== Mus musculus Hlcs Biotin--protein ligase [Q920N2] ==

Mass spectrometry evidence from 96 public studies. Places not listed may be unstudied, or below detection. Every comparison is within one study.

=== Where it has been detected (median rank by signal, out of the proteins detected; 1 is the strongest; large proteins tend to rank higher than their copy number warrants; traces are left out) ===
• lens fiber cells  no. 720 of 2300 (1 study)
• cortex  no. 1800 of 6700 (1 study)
• lens  no. 1600 of 3100 (2 studies, 1300 to 1800)
• quadriceps muscle  no. 1800 of 4000 (1 study)
• spinal cord  no. 2100 of 5400 (2 studies, 1400 to 2900)
• midbrain  no. 2200 of 5100 (1 study)
• naive CD4+ T cells  no. 2100 of 4500 (1 study)
• sciatic nerve  no. 2700 of 6800 (2 studies, 2000 to 3300)
• gonadal adipose tissue  no. 2700 of 6400 (1 study)
• subcutaneous white adipose tissue  no. 2800 of 6100 (1 study)
• skeletal muscle  no. 2700 of 4600 (3 studies, 2200 to 5600)
• mini-oocytes  no. 3100 of 6000 (1 study)
• spleen  no. 3800 of 8600 (2 studies, 2100 to 5500)
• pancreatic islets  no. 3500 of 7200 (4 studies, 2700 to 4800)
• femur  no. 3300 of 6200 (1 study)
• hypothalamus  no. 3500 of 6700 (4 studies, 2900 to 4400)
• lymph node T cells  no. 3700 of 7000 (1 study)
• epididymal white adipose tissue  no. 3600 of 6700 (2 studies, 2500 to 4800)
• cerebellum  no. 3800 of 6900 (3 studies, 3500 to 4000)
• dorsal root ganglion  no. 4300 of 8800 (2 studies, 3900 to 4700)
• astrocytes  no. 3600 of 6200 (1 study)
• nucleus accumbens  no. 3400 of 5400 (1 study)
• Th2 cells  no. 4000 of 7200 (1 study)
• thalamus  no. 4400 of 8800 (1 study)
• kidney  no. 4800 of 11000 (1 study)
• brain  no. 4100 of 7400 (11 studies, middle half 3700 to 4700)
• retina  no. 4100 of 7300 (3 studies, 1000 to 4600)
• liver  no. 3700 of 6000 (13 studies, middle half 3100 to 4400)
• striatum  no. 4400 of 7800 (3 studies, 2700 to 4700)
• cerebral cortex  no. 4400 of 7700 (2 studies, 3500 to 5300)
• pelvis  no. 3900 of 6100 (1 study)
• hippocampus  no. 4200 of 6800 (5 studies, 1800 to 5300)
• subcutaneous adipose tissue  no. 4800 of 8700 (1 study)
• hepatocytes  no. 4500 of 7700 (2 studies, 3900 to 5100)
• pancreas  no. 4500 of 7400 (2 studies, 4300 to 4600)
• CD4+ T cells  no. 4400 of 7200 (4 studies, 3900 to 4900)
• MH22a cells  no. 4100 of 6300 (1 study)
• neuroblastoma tumor  no. 4700 of 8200 (2 studies, 3400 to 6000)
• visceral adipose tissue  no. 5000 of 8700 (1 study)
• CD8+ T cells  no. 4500 of 7100 (3 studies, 3500 to 4900)
• stomach  no. 4600 of 7400 (2 studies, 4500 to 4800)
• podocytes  no. 4600 of 7400 (1 study)
• liver sinusoidal endothelial cells  no. 4400 of 6500 (1 study)
• large intestine  no. 4700 of 7300 (1 study)
• testis  no. 5200 of 8600 (3 studies, 990 to 5300)
• lung  no. 5500 of 9100 (3 studies, 4800 to 6400)
• MIN6 cells  no. 5400 of 8300 (1 study)
• glomeruli  no. 6100 of 9700 (1 study)

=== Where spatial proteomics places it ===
• cytoplasm  liver

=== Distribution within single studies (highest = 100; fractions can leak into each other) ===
• skeletal muscle 100, gonadal adipose tissue 94, subcutaneous white adipose tissue 91, brain 69, down to lung 32
• sciatic nerve 100, dorsal spinal cord 76, dorsal root ganglion 36, paw skin 12
• fractions of neural stem cells: cytosol 100, whole 59, nucleus 25

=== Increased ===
• B cells purified from lymph nodes of adult C57BL/6 mice; anti-IgM (40 h) vs naive: 4.9× (n=3)
• B cells purified from lymph nodes of adult C57BL/6 mice; anti-IgM + anti-CD40 (40 h) vs naive: 3.8× (n=3)
• B cells purified from lymph nodes of adult C57BL/6 mice; anti-IgM + IL-4 (40 h) vs naive: 3.1× (n=3)
• brain of C57BL/6J mice; 4 weeks vs 1 week of age: 2.6× (n=9)
• mouse embryonic stem cell-derived gastruloids; 120 h vs 0 h: 1.7× (n=3)
• livers of adult female mice after 24 h fasting; hepatocyte Tsc1 knockout vs wild type: 1.3× (n=4)
• oocyte-like cells (mini-oocytes) induced in culture from mouse embryonic stem cells vs fully grown oocytes collected from ovaries of mice; 4F mini-oocytes (day 21) vs in vivo fully grown oocytes: 1.8× (n=3)

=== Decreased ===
• CD19+ B cells sorted from lymph nodes of adult C57BL/6 mice; LPS and IL-4 (24 h) vs naive: 1.9× (n=3)
• splenic CD23+ B cells from mice, purified and stimulated in vitro; TLR9 ligand added vs none, in wild-type B cells stimulated with anti-IgM and anti-CD40: 2.8× (n=4)
• splenic CD23+ B cells from mice, purified and stimulated in vitro; TLR9 ligand added vs none, in Rock1 knockout B cells stimulated with anti-IgM and anti-CD40: 2.5× (n=4)
• single pre-implantation mouse embryos; mTOR inhibitor (5 days) vs normal E4.5: quantified only in E4.5 normal (n=4)
• primary CD4+ T cells from mice transduced with an empty vector; CD3/CD28 activation for 48 h vs non-stimulated, empty vector: 1.7× (n=4)
• sciatic nerve of 4-week-old female mice; spared nerve injury vs sham surgery, 14 days after: 2.2× (n=5)
• back skin of adult mice; imiquimod with vehicle gel vs vehicle gel only: 2.2× (n=6)
• sorted male germ cells from mouse testis; early pachytene vs zygotene spermatocytes: 1.7× (n=3)
• in vitro polarised CD4+ T cells from spleen and lymph nodes of mice; pathogenic Th2 (TSLP + anti-GITR) vs classical Th2 polarisation, in HDAC1 knockout cells: 1.4× (n=4)

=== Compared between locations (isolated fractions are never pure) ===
• Mus musculus; dorsal spinal cord vs dorsal root ganglia: 2.1× higher (n=6)
• Mus musculus; kidney vs brain: 1.6× lower (n=2)
• mouse neural stem cells; nucleus vs cytosol: 3.8× lower (n=4)

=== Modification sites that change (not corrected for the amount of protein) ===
• S124 phosphorylation (Q920N2): mouse Ba/F3 pro-B cells expressing JAK2; JAK2 V617F vs wild-type JAK2, both untreated: 1.9× higher (n=4)
• S124 phosphorylation (Q920N2): mouse Ba/F3 pro-B cells expressing JAK2; ruxolitinib and EPO vs EPO alone, wild-type JAK2: 2.2× higher (n=4)
• S73 phosphorylation (Q920N2): mouse Ba/F3 pro-B cells expressing JAK2; JAK2 V617F vs wild-type JAK2, both untreated: quantified only in V617F untreated (n=4)
• S73 phosphorylation (Q920N2): mouse Ba/F3 pro-B cells expressing JAK2; EPO vs untreated, wild-type JAK2: quantified only in WT EPO (n=4)